== Homo sapiens ABCA6, ATP-binding cassette sub-family A member 6 [Q8N139] ==

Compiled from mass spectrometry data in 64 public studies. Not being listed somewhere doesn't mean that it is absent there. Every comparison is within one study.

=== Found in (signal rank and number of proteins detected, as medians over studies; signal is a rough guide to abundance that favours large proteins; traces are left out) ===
- bile duct — no. 57 of 4600 (1 study)
- hepatocytes — no. 930 of 3500 (7 studies, 820 to 1900)
- NUGC-4 cells — no. 760 of 2300 (1 study)
- liver — no. 1400 of 4700 (19 studies, middle half 1100 to 1700)
- liver spheroids — no. 1600 of 5900 (1 study)
- hepatocyte spheroids — no. 1200 of 3200 (3 studies, 1200 to 1300)
- primary hepatocytes — no. 1800 of 5400 (2 studies, 1700 to 1900)
- subcutaneous adipose tissue — no. 1800 of 3900 (1 study)
- SGBS preadipocytes — no. 1500 of 2600 (1 study)
- aortic valve — no. 1800 of 3800 (1 study)
- temporal artery — no. 2100 of 4200 (1 study)
- thoracic aorta — no. 2700 of 6800 (1 study)
- synovial membrane — no. 2800 of 7000 (1 study)
- skin — no. 1900 of 3000 (1 study)
- coronary artery smooth muscle cells — no. 2300 of 4000 (1 study)
- muscle-tendon tissue — no. 2100 of 3000 (1 study)
- valve interstitial cells — no. 3800 of 7600 (1 study)
- cultured adipocytes — no. 3500 of 6000 (1 study)
- metastatic pancreatic ductal adenocarcinoma tumor — no. 3800 of 7000 (1 study)
- MDA-MB-231 cells — no. 4600 of 9400 (1 study)
- right atrium — no. 3500 of 5300 (1 study)
- pancreatic tumor — no. 4300 of 7600 (1 study)
- pericytes — no. 4000 of 6500 (1 study)
- cholangiocytes — no. 4400 of 7500 (1 study)
- pericytes (Homo sapiens with Severe acute respiratory syndrome coronavirus 2) — no. 4100 of 6500 (1 study)
- myocardium — no. 4000 of 6000 (1 study)
- pericytes (Homo sapiens with Human immunodeficiency virus 1 with Severe acute respiratory syndrome coronavirus 2) — no. 4200 of 6500 (1 study)
- breast — no. 4500 of 7300 (1 study)
- MD55A3 cells — no. 4700 of 7700 (1 study)
- melanoma — no. 4800 of 7300 (1 study)
- blood outgrowth endothelial cells — no. 5600 of 8300 (1 study)
- PSN1 cells — no. 6000 of 8900 (1 study)

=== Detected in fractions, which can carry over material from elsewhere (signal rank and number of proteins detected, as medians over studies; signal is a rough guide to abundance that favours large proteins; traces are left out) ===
- liver, microsomes — no. 390 of 3800 (1 study)
- T47D cells, mitochondria — no. 340 of 2100 (1 study)
- MCF-12F cells, mitochondria — no. 360 of 2100 (1 study)
- MDA-MB-231 cells, mitochondria — no. 470 of 2100 (1 study)
- pancreatic stellate cells, cell surface — no. 510 of 1800 (1 study)
- spinal cord, synaptoneurosomes — no. 1600 of 5500 (1 study)
- engineered vascular tissue, ECM-enriched extract (guanidine) — no. 2300 of 7800 (1 study)

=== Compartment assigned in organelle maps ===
- golgi apparatus — SGBS adipocytes

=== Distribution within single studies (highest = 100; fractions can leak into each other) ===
- stromal vascular fraction 100, white adipose tissue 49

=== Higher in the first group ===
- human ASC/TERT1 adipose-derived mesenchymal stem cells carrying an empty vector | osteogenic induction for 14 days vs growth medium (day 0), mock control cells | 5.3-fold (n=3)
- normal human dermal fibroblasts cultured in vitro | conversion into adipocyte-like cells vs non-converted fibroblasts | 5.1-fold (n=6)
- in vitro polarized macrophages derived from blood monocytes of healthy donors | M1 polarization (LPS + IFN-gamma) vs M2 polarization (IL-4 + IL-13) | quantified only in M1 macrophages (n=3)

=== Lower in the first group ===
- adrenal gland tissue from children | adrenocortical tumour vs normal adrenal tissue | 3.2-fold (n=32)
- surgically resected breast tissue from patients with triple-negative breast cancer | triple-negative breast tumor vs matched adjacent non-tumor tissue | 3.3-fold (n=9)
- extracellular vesicles isolated from the interstitium of human colon tissue | colon tumour vs non-tumour mucosa | 2.9-fold (n=10)
- liver tissue of hepatocellular carcinoma patients | hepatocellular carcinoma tumor vs matched adjacent non-tumor tissue | 3.3-fold (n=8)
- formalin-fixed paraffin-embedded liver tissue from patients with hepatocellular carcinoma | lymphocyte-rich hepatocellular carcinoma vs adjacent normal tissue | 2.5-fold (n=13)
- immune cell-depleted cell pellets (tumor, hepatocyte and stromal cells) from liver tissue of patients with hepatocellular carcinoma | hepatocellular carcinoma tumor vs adjacent non-tumorous liver | 2-fold (n=29)
- early-stage non-small cell lung cancer tumours | large cell neuroendocrine carcinoma vs adenocarcinoma | 1.4-fold (n=10)
- human PSN1 pancreatic cancer cells | JNJ-64619178 plus indisulam (96 h) vs DMSO | 2-fold (n=8)
- in vitro differentiated human SGBS adipocytes | rosiglitazone vs DMSO (4 days) | 2.1-fold (n=4)
- in vitro differentiated human SGBS adipocytes | 10 µM AKR1C1 inhibitor vs DMSO (4 days) | 1.6-fold (n=4)
- in vitro differentiated human SGBS adipocytes | 10 µM TBBPA vs DMSO (4 days) | 1.8-fold (n=4)
- in vitro differentiated human SGBS adipocytes | 10 µM TBBPS vs DMSO (4 days) | 2.4-fold (n=4); this study has 7 more such comparisons

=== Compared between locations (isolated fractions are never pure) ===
- Homo sapiens | primary adipocytes vs stromal vascular fraction | 5.3-fold lower (n=7)
- Homo sapiens | hepatic stellate cells vs hepatocytes | 43-fold lower (n=3)
- Homo sapiens | liver sinusoidal endothelial cells vs hepatocytes | 55-fold lower (n=3)
- Homo sapiens | whole adipose tissue vs stromal vascular fraction | 2-fold lower (n=7)